Title: Neurospora crassa NCU01304 – Mitochondrial mRNA processing protein PET127

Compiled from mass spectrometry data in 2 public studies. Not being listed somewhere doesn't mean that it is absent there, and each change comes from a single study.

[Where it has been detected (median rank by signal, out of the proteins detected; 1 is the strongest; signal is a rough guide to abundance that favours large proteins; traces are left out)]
  cultured cells [no. 1300 of 2800 (1 study)]
  conidia [no. 1500 of 3600 (1 study)]
  mycelium [no. 2000 of 3600 (1 study)]